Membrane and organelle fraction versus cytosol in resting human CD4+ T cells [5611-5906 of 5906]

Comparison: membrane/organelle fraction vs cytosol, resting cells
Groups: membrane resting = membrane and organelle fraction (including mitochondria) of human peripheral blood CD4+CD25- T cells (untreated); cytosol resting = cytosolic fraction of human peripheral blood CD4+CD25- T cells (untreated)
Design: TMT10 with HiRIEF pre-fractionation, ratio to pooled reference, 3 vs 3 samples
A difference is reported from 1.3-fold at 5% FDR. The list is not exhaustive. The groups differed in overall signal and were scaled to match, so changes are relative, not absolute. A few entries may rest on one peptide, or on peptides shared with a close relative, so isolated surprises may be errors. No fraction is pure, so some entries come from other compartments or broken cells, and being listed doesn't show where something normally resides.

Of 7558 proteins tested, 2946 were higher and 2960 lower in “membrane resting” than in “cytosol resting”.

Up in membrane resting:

| Gene | Name | Factor | Replicates agreeing | q |
| --- | --- | --- | --- | --- |
| CD2BP2 | CD2 antigen cytoplasmic tail-binding protein 2 | 1.4× | 3/3 | 0.02 |
| GTPBP4 | GTP-binding protein 4 | 1.4× | 3/3 | 0.02 |
| ZNF8 | Zinc finger protein 8 | 1.4× | 3/3 | 0.007 |
| PHF1 | PHD finger protein 1 | 1.4× | 3/3 | 0.02 |
| CORO2A | Coronin-2A | 1.4× | 3/3 | 0.04 |
| CCNH | Cyclin-H | 1.4× | 3/3 | 0.02 |
| RFC3 | Replication factor C subunit 3 | 1.4× | 3/3 | 0.01 |
| ERF | ETS domain-containing transcription factor ERF | 1.4× | 3/3 | 0.01 |
| INTS7 | Integrator complex subunit 7 | 1.4× | 3/3 | 0.04 |
| USP39 | ubiquitin specific peptidase 39 | 1.4× | 3/3 | 0.03 |
| RANBP2 | E3 SUMO-protein ligase RanBP2 | 1.4× | 3/3 | 0.03 |
| RBMXL1 | RNA binding motif protein, X-linked-like-1 | 1.4× | 3/3 | 0.04 |
| PPP4R2 | Serine/threonine-protein phosphatase 4 regulatory subunit 2 | 1.4× | 3/3 | 0.009 |
| KDM1B | Lysine-specific histone demethylase 2 | 1.4× | 3/3 | 0.04 |
| CDK7 | Cyclin-dependent kinase 7 | 1.4× | 3/3 | 0.05 |
| DHX9 | ATP-dependent RNA helicase A | 1.4× | 3/3 | 0.05 |
| WDR44 | WD repeat-containing protein 44 | 1.4× | 3/3 | 0.005 |
| HDAC3 | Histone deacetylase 3 | 1.4× | 3/3 | 0.02 |
| GPKOW | G-patch domain and KOW motifs-containing protein | 1.4× | 3/3 | 0.01 |
| PCF11 | Pre-mRNA cleavage complex 2 protein Pcf11 | 1.4× | 3/3 | 0.02 |
| SETD1B | SET domain containing 1B | 1.4× | 3/3 | 0.01 |
| INO80B | INO80 complex subunit B | 1.4× | 3/3 | 0.05 |
| UVSSA | UV-stimulated scaffold protein A | 1.4× | 3/3 | 0.05 |
| TPR | Nucleoprotein TPR | 1.4× | 3/3 | 0.04 |
| LRCH4 | Leucine-rich repeat and calponin homology domain-containing protein 4 | 1.4× | 3/3 | 0.03 |
| ZGPAT | Zinc finger CCCH-type with G patch domain-containing protein | 1.4× | 3/3 | 0.01 |
| DOCK11 | dedicator of cytokinesis 11 | 1.4× | 3/3 | 0.04 |
| ZNF687 | Zinc finger protein 687 | 1.4× | 3/3 | 0.04 |
| ZNF148 | Zinc finger protein 148 | 1.4× | 3/3 | 0.05 |
| FBXO38 | F-box only protein 38 | 1.4× | 3/3 | 0.05 |
| KLF13 | Kruppel like factor 13 | 1.4× | 3/3 | 0.03 |
| SNRPG | Small nuclear ribonucleoprotein G | 1.4× | 3/3 | 0.03 |
| ZC3H13 | Zinc finger CCCH domain-containing protein 13 | 1.4× | 3/3 | 0.04 |
| DCAF5 | DDB1- and CUL4-associated factor 5 | 1.4× | 3/3 | 0.009 |
| ZFP91 | E3 ubiquitin-protein ligase ZFP91 | 1.4× | 3/3 | 0.008 |
| RHOB | Rho-related GTP-binding protein RhoB | 1.4× | 3/3 | 0.01 |
| CHD6 | Chromodomain-helicase-DNA-binding protein 6 | 1.4× | 3/3 | 0.03 |
| PRKRIP1 | PRKR-interacting protein 1 | 1.4× | 3/3 | 0.008 |
| FAM133B | family with sequence similarity 133 member B | 1.4× | 3/3 | 0.007 |
| DIMT1 | Dimethyladenosine transferase | 1.4× | 3/3 | 0.02 |
| C17orf49 | chromosome 17 open reading frame 49 | 1.4× | 3/3 | 0.004 |
| NOTCH1 | notch 1 | 1.4× | 3/3 | 0.04 |
| EXOSC5 | Exosome complex component RRP46 | 1.4× | 3/3 | 0.02 |
| NOP14 | Nucleolar protein 14 | 1.4× | 3/3 | 0.03 |
| MYO1G | Unconventional myosin-Ig | 1.4× | 3/3 | 0.03 |
| ARID4A | AT-rich interactive domain-containing protein 4A | 1.4× | 3/3 | 0.04 |
| ORC2 | Origin recognition complex subunit 2 | 1.4× | 3/3 | 0.03 |
| WDR18 | WD repeat domain 18 | 1.4× | 3/3 | 0.03 |
| PIAS4 | E3 SUMO-protein ligase PIAS4 | 1.4× | 3/3 | 0.02 |
| RAB5B | Ras-related protein Rab-5B | 1.4× | 3/3 | 0.004 |
| RALBP1 | RalA-binding protein 1 | 1.4× | 3/3 | 0.003 |
| MPHOSPH10 | U3 small nucleolar ribonucleoprotein protein MPP10 | 1.4× | 3/3 | 0.04 |
| RAD21 | Double-strand-break repair protein rad21 homolog | 1.4× | 3/3 | 0.03 |
| SGF29 | SAGA-associated factor 29 | 1.4× | 3/3 | 0.03 |
| NOL7 | U3 small nucleolar RNA-associated protein NOL7 | 1.4× | 3/3 | 0.04 |
| HNRNPF | Heterogeneous nuclear ribonucleoprotein F | 1.4× | 3/3 | 0.02 |
| BORCS8 | BLOC-1-related complex subunit 8 | 1.4× | 3/3 | 0.005 |
| KRCC1 | Lysine-rich coiled-coil protein 1 | 1.4× | 3/3 | 0.04 |
| PELP1 | Proline-, glutamic acid- and leucine-rich protein 1 | 1.4× | 3/3 | 0.05 |
| FLOT2 | Flotillin-2 | 1.4× | 3/3 | 0.02 |
| FRMD8 | FERM domain-containing protein 8 | 1.4× | 3/3 | 0.006 |
| FBXO44 | F-box protein 44 | 1.4× | 2/2 | 0.02 |
| USP7 | Ubiquitin carboxyl-terminal hydrolase 7 | 1.4× | 3/3 | 0.02 |
| RAB5C | Ras-related protein Rab-5C | 1.4× | 3/3 | 0.005 |
| TRIM32 | E3 ubiquitin-protein ligase TRIM32 | 1.4× | 3/3 | 0.005 |
| MIOS | GATOR2 complex protein MIOS | 1.4× | 3/3 | 0.03 |
| HDGFL3 | Hepatoma-derived growth factor-related protein 3 | 1.4× | 3/3 | 0.03 |
| MX2 | Interferon-induced GTP-binding protein Mx2 | 1.4× | 3/3 | 0.02 |
| MBP | myelin basic protein | 1.4× | 3/3 | 0.02 |
| YIF1B | Protein YIF1B | 1.4× | 3/3 | 0.03 |
| ERCC2 | ERCC excision repair 2, TFIIH core complex helicase subunit | 1.4× | 3/3 | 0.02 |
| PAXIP1 | PAX interacting protein 1 | 1.4× | 3/3 | 0.03 |
| THYN1 | Thymocyte nuclear protein 1 | 1.4× | 3/3 | 0.03 |
| BAHD1 | Bromo adjacent homology domain-containing 1 protein | 1.4× | 3/3 | 0.02 |
| UTRN | Utrophin | 1.4× | 3/3 | 0.005 |
| THOC2 | THO complex subunit 2 | 1.4× | 3/3 | 0.04 |
| ARHGEF3 | Rho guanine nucleotide exchange factor 3 | 1.4× | 3/3 | 0.01 |
| HCFC1 | Host cell factor 1 | 1.4× | 3/3 | 0.04 |
| ZNF830 | Zinc finger protein 830 | 1.4× | 3/3 | 0.03 |
| BOP1 | Ribosome biogenesis protein BOP1 | 1.4× | 3/3 | 0.03 |
| MIEF1 | Mitochondrial dynamics protein MIEF1 | 1.4× | 3/3 | 0.03 |
| KDM1A | Lysine-specific histone demethylase 1A | 1.4× | 3/3 | 0.04 |
| POLR3A | DNA-directed RNA polymerase III subunit RPC1 | 1.4× | 3/3 | 0.02 |
| MORF4L1 | Mortality factor 4-like protein 1 | 1.4× | 3/3 | 0.04 |
| SNW1 | SNW domain-containing protein 1 | 1.4× | 3/3 | 0.04 |
| BRD7 | Bromodomain-containing protein 7 | 1.4× | 3/3 | 0.03 |
| ATXN7L3 | Ataxin-7-like protein 3 | 1.4× | 3/3 | 0.04 |
| JAK3 | Tyrosine-protein kinase JAK3 | 1.4× | 3/3 | 0.02 |
| PTPRB | Receptor-type tyrosine-protein phosphatase beta | 1.4× | 3/3 | 0.02 |
| MPHOSPH6 | M-phase phosphoprotein 6 | 1.4× | 3/3 | 0.03 |
| TOP1 | DNA topoisomerase 1 | 1.4× | 3/3 | 0.05 |
| ELK4 | ETS domain-containing protein Elk-4 | 1.4× | 3/3 | 0.03 |
| REPS1 | RalBP1-associated Eps domain-containing protein 1 | 1.4× | 3/3 | 0.003 |
| GNA12 | Guanine nucleotide-binding protein subunit alpha-12 | 1.4× | 3/3 | 0.02 |
| SNAP29 | Synaptosomal-associated protein 29 | 1.3× | 3/3 | 0.006 |
| NFYA | Nuclear transcription factor Y subunit alpha | 1.3× | 3/3 | 0.04 |
| THAP12 | 52 kDa repressor of the inhibitor of the protein kinase | 1.3× | 3/3 | 0.02 |
| RERE | Arginine-glutamic acid dipeptide repeats protein | 1.3× | 3/3 | 0.02 |
| ZNF430 | Zinc finger protein 430 | 1.3× | 3/3 | 0.02 |
| STEEP1 | STING ER exit protein | 1.3× | 3/3 | 0.05 |
| RANBP6 | Ran-binding protein 6 | 1.3× | 3/3 | 0.03 |
| ZBTB48 | Zinc finger and BTB domain-containing protein 48 | 1.3× | 3/3 | 0.03 |
| IGF1R | insulin like growth factor 1 receptor | 1.3× | 3/3 | 0.01 |
| GTF3C4 | General transcription factor 3C polypeptide 4 | 1.3× | 3/3 | 0.04 |
| TEX10 | Testis-expressed protein 10 | 1.3× | 3/3 | 0.04 |
| DDA1 | DET1- and DDB1-associated protein 1 | 1.3× | 3/3 | 0.02 |
| FOXO1 | Forkhead box protein O1 | 1.3× | 3/3 | 0.03 |
| XRCC4 | DNA repair protein XRCC4 | 1.3× | 3/3 | 0.006 |
| ENTR1 | Endosome-associated-trafficking regulator 1 | 1.3× | 3/3 | 0.01 |
| SLC9A1 | Sodium/hydrogen exchanger 1 | 1.3× | 3/3 | 0.03 |
| OSBP | Oxysterol-binding protein 1 | 1.3× | 3/3 | 0.005 |
| DIS3 | Exosome complex exonuclease RRP44 | 1.3× | 3/3 | 0.006 |
| C11orf98 | Uncharacterized protein C11orf98 | 1.3× | 3/3 | 0.01 |
| CCDC174 | Coiled-coil domain-containing protein 174 | 1.3× | 3/3 | 0.03 |
| GTF2F2 | General transcription factor IIF subunit 2 | 1.3× | 3/3 | 0.007 |
| EFTUD2 | 116 kDa U5 small nuclear ribonucleoprotein component | 1.3× | 3/3 | 0.05 |
| IMP4 | IMP4 homolog, U3 small nucleolar ribonucleoprotein | 1.3× | 3/3 | 0.05 |
| PRDX5 | Peroxiredoxin-5, mitochondrial | 1.3× | 3/3 | 0.009 |
| RPP30 | Ribonuclease P protein subunit p30 | 1.3× | 3/3 | 0.04 |
| RAD17 | Cell cycle checkpoint protein RAD17 | 1.3× | 3/3 | 0.006 |
| ZNF414 | Zinc finger protein 414 | 1.3× | 3/3 | 0.04 |
| XRCC5 | X-ray repair cross-complementing protein 5 | 1.3× | 3/3 | 0.02 |
| MARCKSL1 | MARCKS-related protein | 1.3× | 3/3 | 0.004 |
| KDM4A | Lysine-specific demethylase 4A | 1.3× | 3/3 | 0.01 |
| RANBP10 | Ran-binding protein 10 | 1.3× | 3/3 | 0.04 |
| YY1AP1 | YY1-associated protein 1 | 1.3× | 3/3 | 0.009 |
| ALDH9A1 | 4-trimethylaminobutyraldehyde dehydrogenase | 1.3× | 3/3 | 0.01 |
| ETNK1 | ethanolamine kinase 1 | 1.3× | 3/3 | 0.004 |
| SLFN5 | Schlafen family member 5 | 1.3× | 3/3 | 0.03 |
| C11orf31 | chromosome 11 open reading frame 31 | 1.3× | 3/3 | 0.04 |
| SLBP | Histone RNA hairpin-binding protein | 1.3× | 3/3 | 0.03 |
| MED22 | mediator complex subunit 22 | 1.3× | 3/3 | 0.03 |
| LGALS3BP | Galectin-3-binding protein | 1.3× | 3/3 | 0.01 |
| XRCC1 | DNA repair protein XRCC1 | 1.3× | 3/3 | 0.05 |
| PYGO2 | Pygopus homolog 2 | 1.3× | 3/3 | 0.04 |
| SETMAR | Histone-lysine N-methyltransferase SETMAR | 1.3× | 3/3 | 0.05 |
| FMNL1 | Formin-like protein 1 | 1.3× | 3/3 | 0.04 |
| TRMT61A | tRNA (adenine(58)-N(1))-methyltransferase catalytic subunit TRMT61A | 1.3× | 3/3 | 0.02 |
| ENY2 | Transcription and mRNA export factor ENY2 | 1.3× | 3/3 | 0.03 |
| PTPN2 | Tyrosine-protein phosphatase non-receptor type 2 | 1.3× | 3/3 | 0.02 |
| PIAS1 | E3 SUMO-protein ligase PIAS1 | 1.3× | 3/3 | 0.04 |

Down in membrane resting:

| Symbol | Name | Factor | Replicates agreeing | q |
| --- | --- | --- | --- | --- |
| EIF4E2 | eukaryotic translation initiation factor 4E family member 2 | 1.4× | 3/3 | 0.009 |
| PLA2G15 | Lysosomal phospholipase A and acyltransferase | 1.4× | 3/3 | 0.02 |
| ANAPC10 | Anaphase-promoting complex subunit 10 | 1.4× | 3/3 | 0.02 |
| MITD1 | MIT domain-containing protein 1 | 1.4× | 3/3 | 0.002 |
| G3BP1 | Ras GTPase-activating protein-binding protein 1 | 1.4× | 3/3 | 0.004 |
| MLXIP | MLX-interacting protein | 1.4× | 3/3 | 0.01 |
| RAPGEF2 | Rap guanine nucleotide exchange factor 2 | 1.4× | 3/3 | 0.01 |
| IBTK | inhibitor of Bruton tyrosine kinase | 1.4× | 3/3 | 0.006 |
| MYCBP2 | MYC binding protein 2, E3 ubiquitin protein ligase | 1.4× | 3/3 | 0.003 |
| ZC3H7B | Zinc finger CCCH domain-containing protein 7B | 1.4× | 3/3 | 0.004 |
| PITPNC1 | phosphatidylinositol transfer protein, cytoplasmic 1 | 1.4× | 3/3 | 0.002 |
| BAG4 | BAG family molecular chaperone regulator 4 | 1.4× | 3/3 | 0.005 |
| TBC1D23 | TBC1 domain family member 23 | 1.4× | 3/3 | 0.002 |
| POT1 | protection of telomeres 1 | 1.4× | 3/3 | 0.03 |
| SZT2 | KICSTOR complex protein SZT2 | 1.4× | 3/3 | 0.009 |
| HAT1 | Histone acetyltransferase type B catalytic subunit | 1.4× | 3/3 | 0.003 |
| GRK5 | G protein-coupled receptor kinase 5 | 1.4× | 3/3 | 0.004 |
| PRKAR1B | cAMP-dependent protein kinase type I-beta regulatory subunit | 1.4× | 3/3 | 0.006 |
| KHDC4 | KH homology domain-containing protein 4 | 1.4× | 3/3 | 0.002 |
| MAP7D3 | MAP7 domain-containing protein 3 | 1.4× | 3/3 | 0.02 |
| FBXO45 | F-box/SPRY domain-containing protein 1 | 1.4× | 3/3 | 0.004 |
| WDR11 | WD repeat-containing protein 11 | 1.4× | 3/3 | 0.002 |
| PLA2G6 | 85/88 kDa calcium-independent phospholipase A2 | 1.4× | 3/3 | 0.003 |
| XAF1 | XIAP-associated factor 1 | 1.4× | 3/3 | 0.002 |
| PIK3R4 | Phosphoinositide 3-kinase regulatory subunit 4 | 1.4× | 3/3 | 0.002 |
| PRRC2C | Protein PRRC2C | 1.4× | 3/3 | 0.003 |
| ELOF1 | elongation factor 1 homolog | 1.4× | 3/3 | 0.002 |
| CGAS | Cyclic GMP-AMP synthase | 1.4× | 3/3 | 0.02 |
| DEF6 | Differentially expressed in FDCP 6 homolog | 1.4× | 3/3 | 0.02 |
| RBM43 | RNA-binding protein 43 | 1.4× | 2/2 | 0.03 |
| SSH1 | Protein phosphatase Slingshot homolog 1 | 1.4× | 3/3 | 0.04 |
| RAD9A | Cell cycle checkpoint control protein RAD9A | 1.4× | 3/3 | 0.004 |
| TUBG1 | Tubulin gamma-1 chain | 1.4× | 3/3 | 0.02 |
| HUS1 | Checkpoint protein HUS1 | 1.4× | 3/3 | 0.01 |
| MLX | Max-like protein X | 1.4× | 2/2 | 0.04 |
| CCDC97 | Coiled-coil domain-containing protein 97 | 1.4× | 3/3 | 0.001 |
| NEDD8 | Ubiquitin-like protein NEDD8 | 1.4× | 2/2 | 0.02 |
| TRIM23 | E3 ubiquitin-protein ligase TRIM23 | 1.4× | 3/3 | 0.006 |
| ARL6IP4 | ADP-ribosylation factor-like protein 6-interacting protein 4 | 1.4× | 3/3 | 0.01 |
| FAM91A1 | Protein FAM91A1 | 1.4× | 3/3 | 0.004 |
| CTSD | cathepsin D | 1.4× | 3/3 | 0.002 |
| SBNO1 | Protein strawberry notch homolog 1 | 1.4× | 3/3 | 0.002 |
| NCOA7 | Nuclear receptor coactivator 7 | 1.4× | 3/3 | 0.004 |
| UGDH | UDP-glucose 6-dehydrogenase | 1.4× | 3/3 | 0.003 |
| MKRN2 | makorin ring finger protein 2 | 1.4× | 3/3 | 0.02 |
| TUBGCP6 | Gamma-tubulin complex component 6 | 1.4× | 3/3 | 0.02 |
| DDX6 | Probable ATP-dependent RNA helicase DDX6 | 1.4× | 3/3 | 0.01 |
| SKAP1 | Src kinase-associated phosphoprotein 1 | 1.4× | 3/3 | 0.002 |
| SBNO2 | Protein strawberry notch homolog 2 | 1.4× | 3/3 | 0.04 |
| COASY | Bifunctional coenzyme A synthase | 1.4× | 3/3 | 0.005 |
| GMPS | GMP synthase [glutamine-hydrolyzing] | 1.4× | 3/3 | 0.002 |
| NHEJ1 | Non-homologous end-joining factor 1 | 1.4× | 3/3 | 0.04 |
| ARFGAP3 | ADP-ribosylation factor GTPase-activating protein 3 | 1.4× | 3/3 | 0.004 |
| UFC1 | Ubiquitin-fold modifier-conjugating enzyme 1 | 1.4× | 3/3 | 0.01 |
| TNF | Tumor necrosis factor | 1.4× | 3/3 | 0.03 |
| RO60 | RNA-binding protein RO60 | 1.4× | 3/3 | 0.003 |
| WDR45B | WD repeat domain phosphoinositide-interacting protein 3 | 1.4× | 3/3 | 0.01 |
| ERI1 | 3'-5' exoribonuclease 1 | 1.4× | 3/3 | 0.004 |
| NUFIP2 | FMR1-interacting protein NUFIP2 | 1.4× | 3/3 | 0.005 |
| NUDT9 | ADP-ribose pyrophosphatase, mitochondrial | 1.4× | 3/3 | 0.003 |
| COG6 | Conserved oligomeric Golgi complex subunit 6 | 1.4× | 3/3 | 0.008 |
| PRKAG2 | 5'-AMP-activated protein kinase subunit gamma-2 | 1.4× | 3/3 | 0.02 |
| AP2S1 | AP-2 complex subunit sigma | 1.4× | 3/3 | 0.007 |
| SMCR8 | Guanine nucleotide exchange protein SMCR8 | 1.4× | 3/3 | 0.003 |
| LACTB2 | Endoribonuclease LACTB2 | 1.4× | 3/3 | 0.002 |
| YOD1 | Ubiquitin thioesterase OTU1 | 1.4× | 2/2 | 0.02 |
| GEMIN7 | Gem-associated protein 7 | 1.4× | 2/2 | 0.05 |
| VMAC | Vimentin-type intermediate filament-associated coiled-coil protein | 1.4× | 3/3 | 0.003 |
| GIGYF1 | GRB10-interacting GYF protein 1 | 1.4× | 3/3 | 0.02 |
| DENND6A | Protein DENND6A | 1.4× | 2/2 | 0.01 |
| VGLL4 | Transcription cofactor vestigial-like protein 4 | 1.4× | 3/3 | 0.05 |
| SMC4 | structural maintenance of chromosomes 4 | 1.4× | 3/3 | 0.03 |
| MAN2B1 | Lysosomal alpha-mannosidase | 1.4× | 3/3 | 0.003 |
| YTHDF2 | YTH domain-containing family protein 2 | 1.4× | 3/3 | 0.005 |
| YJU2 | Splicing factor YJU2 | 1.4× | 3/3 | 0.01 |
| AMOT | angiomotin | 1.4× | 2/2 | 0.04 |
| ZC3HAV1 | Zinc finger CCCH-type antiviral protein 1 | 1.4× | 3/3 | 0.008 |
| CALCOCO2 | Calcium-binding and coiled-coil domain-containing protein 2 | 1.4× | 3/3 | 0.01 |
| DDB1 | DNA damage-binding protein 1 | 1.4× | 3/3 | 0.02 |
| RBM38 | RNA-binding protein 38 | 1.4× | 3/3 | 0.006 |
| ABL2 | Tyrosine-protein kinase ABL2 | 1.4× | 3/3 | 0.03 |
| HPS4 | BLOC-3 complex member HPS4 | 1.4× | 3/3 | 0.008 |
| DNAJC8 | DnaJ homolog subfamily C member 8 | 1.4× | 3/3 | 0.002 |
| TUBGCP3 | Gamma-tubulin complex component 3 | 1.4× | 3/3 | 0.02 |
| RC3H1 | Roquin-1 | 1.4× | 3/3 | 0.01 |
| PPP2R5C | Serine/threonine-protein phosphatase 2A 56 kDa regulatory subunit gamma isoform | 1.4× | 3/3 | 0.01 |
| KPNA3 | Importin subunit alpha-4 | 1.4× | 3/3 | 0.02 |
| ANKRD17 | ankyrin repeat domain 17 | 1.4× | 3/3 | 0.01 |
| DMTN | Dematin | 1.4× | 3/3 | 0.04 |
| CRYBG3 | Very large A-kinase anchor protein | 1.4× | 3/3 | 0.03 |
| AP1S1 | AP-1 complex subunit sigma-1A | 1.4× | 3/3 | 0.03 |
| MARK2 | microtubule affinity regulating kinase 2 | 1.4× | 3/3 | 0.02 |
| PRMT9 | Protein arginine N-methyltransferase 9 | 1.4× | 3/3 | 0.004 |
| BAG1 | BAG family molecular chaperone regulator 1 | 1.4× | 3/3 | 0.01 |
| MAP2K7 | Dual specificity mitogen-activated protein kinase kinase 7 | 1.4× | 3/3 | 0.02 |
| NLRC5 | Protein NLRC5 | 1.4× | 3/3 | 0.02 |
| NUP37 | Nucleoporin Nup37 | 1.4× | 3/3 | 0.04 |
| ANKHD1-EIF4EBP3 | ANKHD1-EIF4EBP3 readthrough | 1.4× | 3/3 | 0.005 |
| VPS39 | Vam6/Vps39-like protein | 1.4× | 3/3 | 0.005 |
| PPM1G | Protein phosphatase 1G | 1.4× | 3/3 | 0.005 |
| ARF6 | ADP-ribosylation factor 6 | 1.3× | 3/3 | 0.008 |
| OGT | UDP-N-acetylglucosamine--peptide N-acetylglucosaminyltransferase 110 kDa subunit | 1.3× | 3/3 | 0.02 |
| UBQLN4 | Ubiquilin-4 | 1.3× | 3/3 | 0.005 |
| TBC1D15 | TBC1 domain family member 15 | 1.3× | 3/3 | 0.003 |
| KLHL36 | Kelch-like protein 36 | 1.3× | 3/3 | 0.006 |
| CRIP2 | Cysteine-rich protein 2 | 1.3× | 3/3 | 0.01 |
| FAM120B | Constitutive coactivator of peroxisome proliferator-activated receptor gamma | 1.3× | 3/3 | 0.004 |
| NAGLU | Alpha-N-acetylglucosaminidase | 1.3× | 2/2 | 0.04 |
| GIGYF2 | GRB10-interacting GYF protein 2 | 1.3× | 3/3 | 0.006 |
| DVL2 | Segment polarity protein dishevelled homolog DVL-2 | 1.3× | 3/3 | 0.05 |
| PIK3C2B | phosphatidylinositol-4-phosphate 3-kinase catalytic subunit type 2 beta | 1.3× | 3/3 | 0.03 |
| CASK | calcium/calmodulin dependent serine protein kinase | 1.3× | 3/3 | 0.009 |
| CMTM7 | CKLF-like MARVEL transmembrane domain-containing protein 7 | 1.3× | 2/2 | 0.03 |
| SEC24B | Protein transport protein Sec24B | 1.3× | 3/3 | 0.005 |
| SMG5 | Nonsense-mediated mRNA decay factor SMG5 | 1.3× | 3/3 | 0.004 |
| DUS3L | tRNA-dihydrouridine(47) synthase [NAD(P)(+)]-like | 1.3× | 3/3 | 0.02 |
| THOC3 | THO complex subunit 3 | 1.3× | 3/3 | 0.04 |
| BTG1 | B-cell translocation gene 1, anti-proliferative | 1.3× | 2/2 | 0.02 |
| GEMIN4 | gem nuclear organelle associated protein 4 | 1.3× | 3/3 | 0.01 |
| DENND4C | DENN domain-containing protein 4C | 1.3× | 3/3 | 0.002 |
| RASSF3 | Ras association domain family member 3 | 1.3× | 3/3 | 0.002 |
| TMA7 | Translation machinery-associated protein 7 | 1.3× | 3/3 | 0.005 |
| CASP4 | Caspase-4 | 1.3× | 3/3 | 0.003 |
| ZFAND3 | AN1-type zinc finger protein 3 | 1.3× | 3/3 | 0.02 |
| UBE2A | ubiquitin conjugating enzyme E2 A | 1.3× | 3/3 | 0.02 |
| STK25 | Serine/threonine-protein kinase 25 | 1.3× | 3/3 | 0.01 |
| MGMT | O-6-methylguanine-DNA methyltransferase | 1.3× | 3/3 | 0.003 |
| TARBP2 | RISC-loading complex subunit TARBP2 | 1.3× | 3/3 | 0.01 |
| PPP1R18 | Phostensin | 1.3× | 3/3 | 0.02 |
| CHFR | E3 ubiquitin-protein ligase CHFR | 1.3× | 3/3 | 0.02 |
| NME7 | Nucleoside diphosphate kinase homolog 7 | 1.3× | 3/3 | 0.04 |
| CLU | Clusterin | 1.3× | 3/3 | 0.03 |
| FRA10AC1 | Protein FRA10AC1 | 1.3× | 3/3 | 0.01 |
| BOLA1 | BolA-like protein 1 | 1.3× | 3/3 | 0.02 |
| GPATCH11 | G-patch domain containing 11 | 1.3× | 3/3 | 0.02 |
| FAM206A | family with sequence similarity 206 member A | 1.3× | 3/3 | 0.02 |
| GLA | Alpha-galactosidase A | 1.3× | 3/3 | 0.01 |
| TRMT112 | Multifunctional methyltransferase subunit TRM112-like protein | 1.3× | 3/3 | 0.02 |
| OSBPL9 | Oxysterol-binding protein-related protein 9 | 1.3× | 3/3 | 0.003 |
| GUSB | Beta-glucuronidase | 1.3× | 3/3 | 0.005 |
| KCTD5 | BTB/POZ domain-containing protein KCTD5 | 1.3× | 3/3 | 0.03 |
| FLYWCH2 | FLYWCH family member 2 | 1.3× | 3/3 | 0.02 |
| CNOT2 | CCR4-NOT transcription complex subunit 2 | 1.3× | 3/3 | 0.009 |
| GAN | gigaxonin | 1.3× | 3/3 | 0.05 |
| RCBTB1 | RCC1 and BTB domain-containing protein 1 | 1.3× | 2/2 | 0.02 |
| DCAF11 | DDB1- and CUL4-associated factor 11 | 1.3× | 3/3 | 0.003 |
| BECN1 | Beclin-1 | 1.3× | 3/3 | 0.004 |
| TOP3B | topoisomerase (DNA) III beta | 1.3× | 3/3 | 0.03 |
| UBAP2 | ubiquitin associated protein 2 | 1.3× | 3/3 | 0.02 |
| GFOD2 | Glucose-fructose oxidoreductase domain-containing protein 2 | 1.3× | 3/3 | 0.01 |
| PICALM | Phosphatidylinositol-binding clathrin assembly protein | 1.3× | 3/3 | 0.009 |
| CDC42BPB | Serine/threonine-protein kinase MRCK beta | 1.3× | 3/3 | 0.04 |
| NAPB | Beta-soluble NSF attachment protein | 1.3× | 3/3 | 0.03 |
| CST7 | Cystatin-F | 1.3× | 3/3 | 0.01 |
| STXBP2 | Syntaxin-binding protein 2 | 1.3× | 3/3 | 0.006 |